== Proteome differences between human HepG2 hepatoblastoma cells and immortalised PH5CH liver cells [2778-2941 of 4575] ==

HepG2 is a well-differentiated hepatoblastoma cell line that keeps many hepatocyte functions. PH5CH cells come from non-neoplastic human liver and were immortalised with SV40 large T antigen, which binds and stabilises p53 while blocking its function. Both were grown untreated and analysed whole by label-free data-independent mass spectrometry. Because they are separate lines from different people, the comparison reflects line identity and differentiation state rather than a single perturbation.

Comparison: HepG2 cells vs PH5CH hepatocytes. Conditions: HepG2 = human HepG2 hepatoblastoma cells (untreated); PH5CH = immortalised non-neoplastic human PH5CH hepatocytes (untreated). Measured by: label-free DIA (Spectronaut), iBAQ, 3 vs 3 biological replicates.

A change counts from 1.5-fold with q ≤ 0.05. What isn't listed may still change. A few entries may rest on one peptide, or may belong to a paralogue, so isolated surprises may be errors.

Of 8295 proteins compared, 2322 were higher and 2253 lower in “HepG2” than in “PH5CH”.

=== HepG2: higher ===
{"symbol": "GLMN", "protein": "Glomulin", "factor": "2.3×", "replicates_agreeing": "3/3"}
{"symbol": "MANF", "protein": "Mesencephalic astrocyte-derived neurotrophic factor", "factor": "2.3×", "replicates_agreeing": "3/3"}
{"symbol": "ACAD8", "protein": "Isobutyryl-CoA dehydrogenase, mitochondrial", "factor": "2.3×", "replicates_agreeing": "3/3"}
{"symbol": "C4orf36", "protein": "Uncharacterized protein C4orf36", "factor": "2.3×", "replicates_agreeing": "3/3"}
{"symbol": "ELMOD2", "protein": "ELMO domain-containing protein 2", "factor": "2.3×", "replicates_agreeing": "3/3"}
{"symbol": "AKAP9", "protein": "A-kinase anchor protein 9", "factor": "2.3×", "replicates_agreeing": "3/3"}
{"symbol": "C1GALT1C1", "protein": "C1GALT1-specific chaperone 1", "factor": "2.3×", "replicates_agreeing": "3/3"}
{"symbol": "HSD17B4", "protein": "Peroxisomal multifunctional enzyme type 2", "factor": "2.3×", "replicates_agreeing": "3/3"}
{"symbol": "MAN1B1", "protein": "Endoplasmic reticulum mannosyl-oligosaccharide 1,2-alpha-mannosidase", "factor": "2.3×", "replicates_agreeing": "3/3"}
{"symbol": "ACSS2", "protein": "Acetyl-coenzyme A synthetase, cytoplasmic", "factor": "2.3×", "replicates_agreeing": "3/3"}
{"symbol": "ALG1", "protein": "Chitobiosyldiphosphodolichol beta-mannosyltransferase", "factor": "2.3×", "replicates_agreeing": "3/3"}
{"symbol": "APEX1", "protein": "DNA repair nuclease/redox regulator APEX1", "factor": "2.3×", "replicates_agreeing": "3/3"}
{"symbol": "SERPINB1", "protein": "Leukocyte elastase inhibitor", "factor": "2.3×", "replicates_agreeing": "3/3"}
{"symbol": "CWC22", "protein": "Pre-mRNA-splicing factor CWC22 homolog", "factor": "2.2×", "replicates_agreeing": "3/3"}
{"symbol": "MIX23", "protein": "Protein MIX23", "factor": "2.2×", "replicates_agreeing": "3/3"}
{"symbol": "MRAS", "protein": "Ras-related protein M-Ras", "factor": "2.2×", "replicates_agreeing": "3/3"}
{"symbol": "PSME1", "protein": "Proteasome activator complex subunit 1", "factor": "2.2×", "replicates_agreeing": "3/3"}
{"symbol": "RBM41", "protein": "RNA-binding protein 41", "factor": "2.2×", "replicates_agreeing": "3/3"}
{"symbol": "SLC25A13", "protein": "Electrogenic aspartate/glutamate antiporter SLC25A13, mitochondrial", "factor": "2.2×", "replicates_agreeing": "3/3"}
{"symbol": "FAM76A", "protein": "Protein FAM76A", "factor": "2.2×", "replicates_agreeing": "3/3"}
{"symbol": "NDUFB9", "protein": "NADH dehydrogenase [ubiquinone] 1 beta subcomplex subunit 9", "factor": "2.2×", "replicates_agreeing": "3/3"}
{"symbol": "NSUN4", "protein": "5-cytosine rRNA methyltransferase NSUN4", "factor": "2.2×", "replicates_agreeing": "3/3"}
{"symbol": "SEC14L1", "protein": "SEC14-like protein 1", "factor": "2.2×", "replicates_agreeing": "3/3"}
{"symbol": "STT3B", "protein": "Dolichyl-diphosphooligosaccharide--protein glycosyltransferase subunit STT3B", "factor": "2.2×", "replicates_agreeing": "3/3"}
{"symbol": "MSI1", "protein": "RNA-binding protein Musashi homolog 1", "factor": "2.2×", "replicates_agreeing": "3/3"}
{"symbol": "SLC30A7", "protein": "Zinc transporter 7", "factor": "2.2×", "replicates_agreeing": "3/3"}
{"symbol": "MTX3", "protein": "Metaxin-3", "factor": "2.2×", "replicates_agreeing": "3/3"}
{"symbol": "NIT1", "protein": "Deaminated glutathione amidase", "factor": "2.2×", "replicates_agreeing": "3/3"}
{"symbol": "SESN2", "protein": "Sestrin-2", "factor": "2.2×", "replicates_agreeing": "3/3"}
{"symbol": "CHEK2", "protein": "Serine/threonine-protein kinase Chk2", "factor": "2.2×", "replicates_agreeing": "3/3"}
{"symbol": "KRTCAP2", "protein": "Dolichyl-diphosphooligosaccharide--protein glycosyltransferase subunit KCP2", "factor": "2.2×", "replicates_agreeing": "3/3"}
{"symbol": "SSX2IP", "protein": "Afadin- and alpha-actinin-binding protein", "factor": "2.2×", "replicates_agreeing": "3/3"}
{"symbol": "UTP15", "protein": "U3 small nucleolar RNA-associated protein 15 homolog", "factor": "2.2×", "replicates_agreeing": "3/3"}
{"symbol": "WDFY1", "protein": "WD repeat and FYVE domain-containing protein 1", "factor": "2.2×", "replicates_agreeing": "3/3"}
{"symbol": "NBEAL1", "protein": "Neurobeachin-like protein 1", "factor": "2.2×", "replicates_agreeing": "3/3"}
{"symbol": "KIAA1671", "protein": "Uncharacterized protein KIAA1671", "factor": "2.2×", "replicates_agreeing": "3/3"}
{"symbol": "ABT1", "protein": "Activator of basal transcription 1", "factor": "2.2×", "replicates_agreeing": "3/3"}
{"symbol": "COG7", "protein": "Conserved oligomeric Golgi complex subunit 7", "factor": "2.2×", "replicates_agreeing": "3/3"}
{"symbol": "GRHPR", "protein": "Glyoxylate reductase/hydroxypyruvate reductase", "factor": "2.2×", "replicates_agreeing": "3/3"}
{"symbol": "DHDDS", "protein": "Dehydrodolichyl diphosphate synthase complex subunit DHDDS", "factor": "2.2×", "replicates_agreeing": "3/3"}
{"symbol": "SEC13", "protein": "Protein SEC13 homolog", "factor": "2.2×", "replicates_agreeing": "3/3"}
{"symbol": "WDR46", "protein": "WD repeat-containing protein 46", "factor": "2.2×", "replicates_agreeing": "3/3"}
{"symbol": "IREB2", "protein": "Iron-responsive element-binding protein 2", "factor": "2.2×", "replicates_agreeing": "3/3"}
{"symbol": "TRMT13", "protein": "tRNA:m(4)X modification enzyme TRM13 homolog", "factor": "2.2×", "replicates_agreeing": "3/3"}
{"symbol": "NDUFA2", "protein": "NADH dehydrogenase [ubiquinone] 1 alpha subcomplex subunit 2", "factor": "2.2×", "replicates_agreeing": "3/3"}
{"symbol": "MINPP1", "protein": "Multiple inositol polyphosphate phosphatase 1", "factor": "2.2×", "replicates_agreeing": "3/3"}
{"symbol": "AK2", "protein": "Adenylate kinase 2, mitochondrial", "factor": "2.2×", "replicates_agreeing": "3/3"}
{"symbol": "TOM1", "protein": "Target of Myb1 membrane trafficking protein", "factor": "2.2×", "replicates_agreeing": "3/3"}
{"symbol": "PANX1", "protein": "Pannexin-1", "factor": "2.2×", "replicates_agreeing": "3/3"}
{"symbol": "DAD1", "protein": "Dolichyl-diphosphooligosaccharide--protein glycosyltransferase subunit DAD1", "factor": "2.2×", "replicates_agreeing": "3/3"}
{"symbol": "NDUFA6", "protein": "NADH dehydrogenase [ubiquinone] 1 alpha subcomplex subunit 6", "factor": "2.2×", "replicates_agreeing": "3/3"}
{"symbol": "KIAA2013", "protein": "Uncharacterized protein KIAA2013", "factor": "2.2×", "replicates_agreeing": "3/3"}
{"symbol": "SNX9", "protein": "Sorting nexin-9", "factor": "2.2×", "replicates_agreeing": "3/3"}
{"symbol": "GSDME", "protein": "Gasdermin-E", "factor": "2.2×", "replicates_agreeing": "3/3"}
{"symbol": "MRPS27", "protein": "Small ribosomal subunit protein mS27", "factor": "2.2×", "replicates_agreeing": "3/3"}
{"symbol": "TBC1D5", "protein": "TBC1 domain family member 5", "factor": "2.2×", "replicates_agreeing": "3/3"}
{"symbol": "VWA8", "protein": "von Willebrand factor A domain-containing protein 8", "factor": "2.2×", "replicates_agreeing": "3/3"}
{"symbol": "TMEM245", "protein": "Transmembrane protein 245", "factor": "2.2×", "replicates_agreeing": "3/3"}
{"symbol": "RRP8", "protein": "Ribosomal RNA-processing protein 8", "factor": "2.2×", "replicates_agreeing": "3/3"}
{"symbol": "TRIM27", "protein": "Zinc finger protein RFP", "factor": "2.2×", "replicates_agreeing": "3/3"}
{"symbol": "PDCD4", "protein": "Programmed cell death protein 4", "factor": "2.2×", "replicates_agreeing": "3/3"}
{"symbol": "GCDH", "protein": "Glutaryl-CoA dehydrogenase, mitochondrial", "factor": "2.2×", "replicates_agreeing": "3/3"}
{"symbol": "PEX11B", "protein": "Peroxisomal membrane protein 11B", "factor": "2.2×", "replicates_agreeing": "3/3"}
{"symbol": "PTPRM", "protein": "Receptor-type tyrosine-protein phosphatase mu", "factor": "2.2×", "replicates_agreeing": "3/3"}
{"symbol": "VASN", "protein": "Vasorin", "factor": "2.2×", "replicates_agreeing": "3/3"}
{"symbol": "PROS1", "protein": "Vitamin K-dependent protein S", "factor": "2.2×", "replicates_agreeing": "3/3"}
{"symbol": "MATN3", "protein": "Matrilin-3", "factor": "2.2×", "replicates_agreeing": "3/3"}
{"symbol": "IVD", "protein": "Isovaleryl-CoA dehydrogenase, mitochondrial", "factor": "2.2×", "replicates_agreeing": "3/3"}
{"symbol": "SRXN1", "protein": "Sulfiredoxin-1", "factor": "2.2×", "replicates_agreeing": "3/3"}
{"symbol": "FAM118B", "protein": "Protein FAM118B", "factor": "2.2×", "replicates_agreeing": "3/3"}
{"symbol": "PHKG2", "protein": "Phosphorylase b kinase gamma catalytic chain, liver/testis isoform", "factor": "2.2×", "replicates_agreeing": "3/3"}
{"symbol": "METTL3", "protein": "N(6)-adenosine-methyltransferase catalytic subunit METTL3", "factor": "2.2×", "replicates_agreeing": "3/3"}
{"symbol": "USP34", "protein": "Ubiquitin carboxyl-terminal hydrolase 34", "factor": "2.2×", "replicates_agreeing": "3/3"}
{"symbol": "WDR75", "protein": "WD repeat-containing protein 75", "factor": "2.2×", "replicates_agreeing": "3/3"}
{"symbol": "FKBP5", "protein": "Peptidyl-prolyl cis-trans isomerase FKBP5", "factor": "2.2×", "replicates_agreeing": "3/3"}
{"symbol": "ATP5ME", "protein": "ATP synthase F(0) complex subunit e, mitochondrial", "factor": "2.2×", "replicates_agreeing": "3/3"}
{"symbol": "FAM120B", "protein": "Constitutive coactivator of peroxisome proliferator-activated receptor gamma", "factor": "2.2×", "replicates_agreeing": "3/3"}
{"symbol": "SIDT2", "protein": "SID1 transmembrane family member 2", "factor": "2.2×", "replicates_agreeing": "3/3"}
{"symbol": "NFAT5", "protein": "Nuclear factor of activated T-cells 5", "factor": "2.2×", "replicates_agreeing": "3/3"}
{"symbol": "LRPAP1", "protein": "Alpha-2-macroglobulin receptor-associated protein", "factor": "2.2×", "replicates_agreeing": "3/3"}
{"symbol": "NMNAT1", "protein": "Nicotinamide/nicotinic acid mononucleotide adenylyltransferase 1", "factor": "2.1×", "replicates_agreeing": "3/3"}
{"symbol": "SRP19", "protein": "Signal recognition particle 19 kDa protein", "factor": "2.1×", "replicates_agreeing": "3/3"}

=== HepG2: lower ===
{"gene": "ARMC9", "description": "LisH domain-containing protein ARMC9", "factor": "2.2×", "replicates_agreeing": "3/3"}
{"gene": "MITD1", "description": "MIT domain-containing protein 1", "factor": "2.2×", "replicates_agreeing": "3/3"}
{"gene": "CHAF1B", "description": "Chromatin assembly factor 1 subunit B", "factor": "2.2×", "replicates_agreeing": "3/3"}
{"gene": "NDE1", "description": "Nuclear distribution protein nudE homolog 1", "factor": "2.2×", "replicates_agreeing": "3/3"}
{"gene": "ZNRF2", "description": "E3 ubiquitin-protein ligase ZNRF2", "factor": "2.2×", "replicates_agreeing": "3/3"}
{"gene": "TMEM63A", "description": "Mechanosensitive cation channel TMEM63A", "factor": "2.2×", "replicates_agreeing": "3/3"}
{"gene": "SPPL2C", "description": "Signal peptide peptidase-like 2C", "factor": "2.2×", "replicates_agreeing": "3/3"}
{"gene": "CEP20", "description": "Centrosomal protein 20", "factor": "2.2×", "replicates_agreeing": "3/3"}
{"gene": "EPC1", "description": "Enhancer of polycomb homolog 1", "factor": "2.2×", "replicates_agreeing": "3/3"}
{"gene": "PARVB", "description": "Beta-parvin", "factor": "2.2×", "replicates_agreeing": "3/3"}
{"gene": "DCTPP1", "description": "dCTP pyrophosphatase 1", "factor": "2.2×", "replicates_agreeing": "3/3"}
{"gene": "LPCAT4", "description": "Lysophospholipid acyltransferase LPCAT4", "factor": "2.2×", "replicates_agreeing": "3/3"}
{"gene": "DCK", "description": "Deoxycytidine kinase", "factor": "2.2×", "replicates_agreeing": "3/3"}
{"gene": "CHAC2", "description": "Glutathione-specific gamma-glutamylcyclotransferase 2", "factor": "2.2×", "replicates_agreeing": "3/3"}
{"gene": "ARMC5", "description": "Armadillo repeat-containing protein 5", "factor": "2.2×", "replicates_agreeing": "2/2"}
{"gene": "ESS2", "description": "Splicing factor ESS-2 homolog", "factor": "2.2×", "replicates_agreeing": "3/3"}
{"gene": "LIG4", "description": "DNA ligase 4", "factor": "2.2×", "replicates_agreeing": "3/3"}
{"gene": "CPAP", "description": "Centrosomal P4.1-associated protein", "factor": "2.2×", "replicates_agreeing": "2/2"}
{"gene": "ANAPC16", "description": "Anaphase-promoting complex subunit 16", "factor": "2.2×", "replicates_agreeing": "3/3"}
{"gene": "CYRIA", "description": "CYFIP-related Rac1 interactor A", "factor": "2.2×", "replicates_agreeing": "3/3"}
{"gene": "CEACAM7", "description": "Cell adhesion molecule CEACAM7", "factor": "2.2×", "replicates_agreeing": "3/3"}
{"gene": "WDFY3", "description": "WD repeat and FYVE domain-containing protein 3", "factor": "2.2×", "replicates_agreeing": "3/3"}
{"gene": "SMURF1", "description": "E3 ubiquitin-protein ligase SMURF1", "factor": "2.2×", "replicates_agreeing": "3/3"}
{"gene": "DSTN", "description": "Destrin", "factor": "2.2×", "replicates_agreeing": "3/3"}
{"gene": "SPINDOC", "description": "Spindlin interactor and repressor of chromatin-binding protein", "factor": "2.2×", "replicates_agreeing": "3/3"}
{"gene": "MAFG", "description": "Transcription factor MafG", "factor": "2.2×", "replicates_agreeing": "3/3"}
{"gene": "ATP6V1F", "description": "V-type proton ATPase subunit F", "factor": "2.2×", "replicates_agreeing": "3/3"}
{"gene": "TMEM260", "description": "Protein O-mannosyl-transferase TMEM260", "factor": "2.2×", "replicates_agreeing": "3/3"}
{"gene": "PDLIM7", "description": "PDZ and LIM domain protein 7", "factor": "2.2×", "replicates_agreeing": "3/3"}
{"gene": "TJP1", "description": "Tight junction protein 1", "factor": "2.2×", "replicates_agreeing": "3/3"}
{"gene": "BPGM", "description": "Bisphosphoglycerate mutase", "factor": "2.2×", "replicates_agreeing": "3/3"}
{"gene": "ADA", "description": "Adenosine deaminase", "factor": "2.2×", "replicates_agreeing": "3/3"}
{"gene": "HELLS", "description": "Lymphoid-specific helicase", "factor": "2.2×", "replicates_agreeing": "3/3"}
{"gene": "KANSL2", "description": "KAT8 regulatory NSL complex subunit 2", "factor": "2.2×", "replicates_agreeing": "3/3"}
{"gene": "MPP2", "description": "MAGUK p55 subfamily member 2", "factor": "2.2×", "replicates_agreeing": "3/3"}
{"gene": "RRAS", "description": "Ras-related protein R-Ras", "factor": "2.2×", "replicates_agreeing": "3/3"}
{"gene": "PARD3", "description": "Partitioning defective 3 homolog", "factor": "2.2×", "replicates_agreeing": "3/3"}
{"gene": "MCM5", "description": "DNA replication licensing factor MCM5", "factor": "2.2×", "replicates_agreeing": "3/3"}
{"gene": "RRAS2", "description": "Ras-related protein R-Ras2", "factor": "2.2×", "replicates_agreeing": "3/3"}
{"gene": "DAGLB", "description": "Diacylglycerol lipase-beta", "factor": "2.2×", "replicates_agreeing": "3/3"}
{"gene": "PLD2", "description": "Phospholipase D2", "factor": "2.2×", "replicates_agreeing": "3/3"}
{"gene": "MMP14", "description": "Matrix metalloproteinase-14", "factor": "2.2×", "replicates_agreeing": "3/3"}
{"gene": "LAMTOR1", "description": "Ragulator complex protein LAMTOR1", "factor": "2.2×", "replicates_agreeing": "3/3"}
{"gene": "FAR1", "description": "Fatty acyl-CoA reductase 1", "factor": "2.2×", "replicates_agreeing": "3/3"}
{"gene": "SFXN3", "description": "Sideroflexin-3", "factor": "2.2×", "replicates_agreeing": "3/3"}
{"gene": "PDAP1", "description": "28 kDa heat- and acid-stable phosphoprotein", "factor": "2.2×", "replicates_agreeing": "3/3"}
{"gene": "NOSTRIN", "description": "Nostrin", "factor": "2.2×", "replicates_agreeing": "2/2"}
{"gene": "MYO5A", "description": "Unconventional myosin-Va", "factor": "2.2×", "replicates_agreeing": "3/3"}
{"gene": "ERAP2", "description": "Endoplasmic reticulum aminopeptidase 2", "factor": "2.2×", "replicates_agreeing": "3/3"}
{"gene": "BLOC1S3", "description": "Biogenesis of lysosome-related organelles complex 1 subunit 3", "factor": "2.2×", "replicates_agreeing": "3/3"}
{"gene": "MAP2K7", "description": "Dual specificity mitogen-activated protein kinase kinase 7", "factor": "2.2×", "replicates_agreeing": "3/3"}
{"gene": "UPF3B", "description": "Regulator of nonsense transcripts 3B", "factor": "2.2×", "replicates_agreeing": "3/3"}
{"gene": "HSPH1", "description": "Heat shock protein 105 kDa", "factor": "2.2×", "replicates_agreeing": "3/3"}
{"gene": "CENPB", "description": "Major centromere autoantigen B", "factor": "2.2×", "replicates_agreeing": "3/3"}
{"gene": "NCAPG2", "description": "Condensin-2 complex subunit G2", "factor": "2.2×", "replicates_agreeing": "3/3"}
{"gene": "ZBTB21", "description": "Zinc finger and BTB domain-containing protein 21", "factor": "2.2×", "replicates_agreeing": "3/3"}
{"gene": "TARS1", "description": "Threonine--tRNA ligase 1, cytoplasmic", "factor": "2.2×", "replicates_agreeing": "3/3"}
{"gene": "AIDA", "description": "Axin interactor, dorsalization-associated protein", "factor": "2.2×", "replicates_agreeing": "3/3"}
{"gene": "PSMB8", "description": "Proteasome subunit beta type-8", "factor": "2.2×", "replicates_agreeing": "3/3"}
{"gene": "FAM171A2", "description": "Protein FAM171A2", "factor": "2.2×", "replicates_agreeing": "3/3"}
{"gene": "SERPINB9", "description": "Serpin B9", "factor": "2.2×", "replicates_agreeing": "3/3"}
{"gene": "PFDN2", "description": "Prefoldin subunit 2", "factor": "2.2×", "replicates_agreeing": "3/3"}
{"gene": "ZHX3", "description": "Zinc fingers and homeoboxes protein 3", "factor": "2.2×", "replicates_agreeing": "3/3"}
{"gene": "PSME3IP1", "description": "PSME3-interacting protein", "factor": "2.2×", "replicates_agreeing": "3/3"}
{"gene": "PURB", "description": "Transcriptional regulator protein Pur-beta", "factor": "2.2×", "replicates_agreeing": "3/3"}
{"gene": "PTPN2", "description": "Tyrosine-protein phosphatase non-receptor type 2", "factor": "2.2×", "replicates_agreeing": "3/3"}
{"gene": "LATS1", "description": "Serine/threonine-protein kinase LATS1", "factor": "2.2×", "replicates_agreeing": "3/3"}
{"gene": "ME3", "description": "NADP-dependent malic enzyme, mitochondrial", "factor": "2.1×", "replicates_agreeing": "3/3"}
{"gene": "DNAJC13", "description": "DnaJ homolog subfamily C member 13", "factor": "2.1×", "replicates_agreeing": "3/3"}
{"gene": "GSKIP", "description": "GSK3B-interacting protein", "factor": "2.1×", "replicates_agreeing": "3/3"}
{"gene": "SLC25A24", "description": "Mitochondrial adenyl nucleotide antiporter SLC25A24", "factor": "2.1×", "replicates_agreeing": "3/3"}
{"gene": "HARS2", "description": "Histidine--tRNA ligase, mitochondrial", "factor": "2.1×", "replicates_agreeing": "3/3"}
{"gene": "SUMO3", "description": "Small ubiquitin-related modifier 3", "factor": "2.1×", "replicates_agreeing": "3/3"}
{"gene": "TIMM10", "description": "Mitochondrial import inner membrane translocase subunit Tim10", "factor": "2.1×", "replicates_agreeing": "3/3"}
{"gene": "DNTTIP1", "description": "Deoxynucleotidyltransferase terminal-interacting protein 1", "factor": "2.1×", "replicates_agreeing": "3/3"}
{"gene": "CACUL1", "description": "CDK2-associated and cullin domain-containing protein 1", "factor": "2.1×", "replicates_agreeing": "3/3"}
{"gene": "PMS2P11", "description": "Putative postmeiotic segregation increased 2-like protein 11", "factor": "2.1×", "replicates_agreeing": "3/3"}
{"gene": "BRK1", "description": "Protein BRICK1", "factor": "2.1×", "replicates_agreeing": "3/3"}
{"gene": "POU6F1", "description": "POU domain, class 6, transcription factor 1", "factor": "2.1×", "replicates_agreeing": "2/2"}
{"gene": "TOMM6", "description": "Mitochondrial import receptor subunit TOM6 homolog", "factor": "2.1×", "replicates_agreeing": "3/3"}
{"gene": "MCM8", "description": "DNA helicase MCM8", "factor": "2.1×", "replicates_agreeing": "3/3"}
{"gene": "MBD3", "description": "Methyl-CpG-binding domain protein 3", "factor": "2.1×", "replicates_agreeing": "3/3"}